## Fer – Tyrosine-protein kinase Fer in Mus musculus

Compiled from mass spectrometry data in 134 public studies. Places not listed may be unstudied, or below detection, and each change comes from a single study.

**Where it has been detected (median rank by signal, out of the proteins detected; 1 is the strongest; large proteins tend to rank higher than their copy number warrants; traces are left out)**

- calvarial osteoblasts: no. 760 of 4800 (1 study)
- pericytes: no. 990 of 5000 (1 study)
- primary neurons: no. 1400 of 9200 (1 study)
- blood myeloid cells: no. 1700 of 6000 (1 study)
- cortical astrocytes: no. 1900 of 6500 (1 study)
- subcutaneous adipose tissue: no. 2400 of 8700 (1 study)
- NIH-3T3 cells: no. 1900 of 5300 (6 studies, 730 to 3400)
- visceral adipose tissue: no. 2500 of 8700 (1 study)
- MH22a cells: no. 2100 of 6300 (1 study)
- NSC-34 cells: no. 2200 of 6300 (1 study)
- fibroblasts: no. 2500 of 7900 (1 study)
- liver endothelial cells: no. 1800 of 4100 (1 study)
- liver sinusoidal endothelial cells: no. 2300 of 6500 (1 study)
- mast cells: no. 2300 of 6600 (1 study)
- thymus: no. 2600 of 7900 (2 studies, 1800 to 3400)
- fetal liver HSPCs: no. 1800 of 3800 (1 study)
- thoracic aorta: no. 2700 of 7900 (1 study)
- ML-1 cells: no. 2500 of 7000 (1 study)
- nucleus pulposus: no. 2000 of 4300 (1 study)
- N9 microglia: no. 2500 of 6300 (1 study)
- mammary tumor cells: no. 1700 of 2700 (1 study)
- hippocampal neurons: no. 3000 of 8000 (1 study)
- cardiomyocytes: no. 2600 of 5800 (2 studies, 1600 to 3600)
- glomeruli: no. 3500 of 9700 (1 study)
- round spermatids: no. 2800 of 6100 (2 studies, 2300 to 3200)
- corpus callosum: no. 2400 of 4500 (1 study)
- striatum: no. 3200 of 7800 (3 studies, 2700 to 4500)
- brown adipose tissue: no. 2900 of 6600 (2 studies, 2100 to 3800)
- muscle stem cells: no. 3100 of 6900 (1 study)
- heart left ventricle: no. 2700 of 5100 (1 study)
- large intestine: no. 3200 of 7300 (1 study)
- cortical neurons: no. 3300 of 6700 (2 studies, 3200 to 3300)
- lung fibroblasts: no. 3400 of 7100 (1 study)
- tenocytes: no. 3200 of 6200 (1 study)
- B16-F10 cells: no. 3500 of 7400 (1 study)
- LM3 cells: no. 3200 of 5800 (1 study)
- skin fibroblasts: no. 3100 of 5400 (1 study)
- hippocampus: no. 3100 of 5200 (5 studies, 1800 to 4600)
- iKras PDAC cells: no. 3100 of 5100 (1 study)
- prefrontal cortex: no. 3400 of 6200 (1 study)
- cultured hippocampal neurons: no. 2900 of 4400 (1 study)
- podocytes: no. 3700 of 7400 (1 study)
- spermatocytes: no. 3600 of 7000 (1 study)
- sciatic nerve: no. 3600 of 7000 (3 studies, 3200 to 4100)
- brain: no. 3700 of 7300 (8 studies, middle half 3400 to 4200)
- anterior presomitic mesoderm: no. 3900 of 7800 (1 study)
- heart: no. 3100 of 4900 (3 studies, 2700 to 4900)
- peritoneal macrophages: no. 3700 of 6800 (1 study)
- bone marrow-derived macrophages: no. 3700 of 6500 (3 studies, 2900 to 4100)
- E0771 cells: no. 3600 of 6000 (1 study)
- retina: no. 4000 of 7500 (2 studies, 2700 to 5300)
- pancreas: no. 4100 of 7900 (1 study)
- subcutaneous white adipose tissue: no. 3900 of 7100 (2 studies, 2400 to 5400)
- spermatogonia: no. 4000 of 7300 (1 study)
- embryonic fibroblasts: no. 3800 of 6700 (13 studies, middle half 3100 to 4200)
- colon epithelial cells: no. 4200 of 7700 (1 study)
- midbrain: no. 3400 of 5100 (1 study)
- posterior presomitic mesoderm: no. 4200 of 7800 (1 study)
- thalamus: no. 4500 of 8800 (1 study)
- epididymal white adipose tissue: no. 3600 of 5500 (4 studies, 2600 to 4900)
- stomach: no. 4200 of 7700 (3 studies, 3200 to 4700)
- diaphragm: no. 3800 of 6100 (1 study)
- dorsal root ganglion: no. 4600 of 8800 (2 studies)
- C2C12 cells: no. 3800 of 6100 (2 studies, 3300 to 4400)
- cerebral cortex: no. 4400 of 7600 (2 studies, 4200 to 4600)
- lung: no. 4400 of 7400 (8 studies, middle half 3100 to 5200)
- right atrium: no. 3800 of 5500 (2 studies, 3700 to 3800)
- spleen: no. 4200 of 6600 (3 studies, 3800 to 5100)
- bone marrow: no. 4500 of 7600 (2 studies, 4300 to 4700)
- liver: no. 4200 of 6500 (7 studies, 3300 to 5200)
- gonadal adipose tissue: no. 4200 of 6400 (1 study)
- ovary: no. 4000 of 5900 (1 study)
- embryonic stem cells: no. 4500 of 7200 (2 studies, 4200 to 4700)
- adipose tissue: no. 4400 of 6500 (1 study)
- testis: no. 5100 of 8600 (3 studies, 3700 to 5400)
- somites: no. 5000 of 7800 (1 study)
- hepatoma cells: no. 5200 of 8600 (1 study)
- forebrain: no. 5000 of 7600 (1 study)
- cultured microglia: no. 4900 of 7000 (1 study)
- colon: no. 5500 of 8800 (3 studies, 4200 to 6300)
- intestine: no. 5400 of 8000 (1 study)
- kidney: no. 5500 of 8200 (3 studies, 4400 to 5600)

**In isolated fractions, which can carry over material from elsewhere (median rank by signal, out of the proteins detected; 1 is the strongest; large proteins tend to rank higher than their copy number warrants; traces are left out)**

- inferior colliculus, synaptosome-enriched P2 fraction: no. 1300 of 4700 (1 study)
- heart left ventricle, soluble fraction: no. 1500 of 5500 (1 study)

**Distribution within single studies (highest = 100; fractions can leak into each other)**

- subcutaneous white adipose tissue 100, stomach 65, large intestine 63, lung 51, down to liver 15
- sciatic nerve 100, dorsal spinal cord 90, dorsal root ganglion 54, paw skin 42

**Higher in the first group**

- treated vs untreated [distal colon of mice]: 1.7x (n=8)
- round spermatids vs late diplotene spermatocytes [sorted male germ cells from mouse testis]: 1.6x (n=3)

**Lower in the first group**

- 4 weeks vs 1 week of age [brain of C57BL/6J mice]: 1.6x (n=9)
- wild-type C. rodentium-attached cells (6 dpi) vs uninfected [EpCAM+ colonic epithelial cells sorted from distal colon of C57BL/6 mice]: 1.5x (n=3)
- CRM12 C. rodentium-attached cells (6 dpi) vs uninfected [EpCAM+ colonic epithelial cells sorted from distal colon of C57BL/6 mice]: 1.5x (n=3)
- CYLD-deficient vs wild-type, day 3 of reprogramming [mouse embryonic fibroblasts and early iPSC colonies during reprogramming with Yamanaka factors]: 2.3x (n=3)
- 4 weeks vs 1 week of age [kidney of C57BL/6J mice]: 1.5x (n=10)
- IL-4 and IL-33 vs untreated [cultured primary mouse mast cells]: 1.7x (n=4)
- IgE, IL-4 and IL-33 vs untreated [cultured primary mouse mast cells]: 1.6x (n=4)
- APP NL-G-F knock-in vs wild type, 6 months old [CD11b-positive microglia isolated from cerebrum of mice]: 1.9x (n=3)
- APP NL-G-F knock-in vs wild type, 12 months old [CD11b-positive microglia isolated from cerebrum of mice]: 2.7x (n=3)
- early pachytene vs zygotene spermatocytes [sorted male germ cells from mouse testis]: 1.5x (n=3)

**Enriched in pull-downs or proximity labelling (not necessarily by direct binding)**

- FLAG-Egr1-uORF pull-down vs NIF control pull-down, without cLTP [anti-FLAG pull-downs from cultured mouse primary neurons]: 2.4x (n=3)

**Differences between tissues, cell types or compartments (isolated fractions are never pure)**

- dorsal spinal cord vs dorsal root ganglia [Mus musculus]: 1.6x higher (n=6)

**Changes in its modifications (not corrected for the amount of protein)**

- S411 phosphorylation (P70451): TrkC D240A;D242A knock-in vs wild type [hippocampus of 4-week-old mice]: 1.4x lower (n=4)
- S423+S427 phosphorylation (P70451): TrkC D240A;D242A knock-in vs wild type [cortex of 4-6 week-old mice]: 1.5x higher (n=4)
- Y715 phosphotyrosine (P70451): Fgfr2 lacking exon 18 vs full-length Fgfr2 [mouse NMuMG mammary epithelial cells stably expressing the indicated construct]: 2.3x lower (n=3)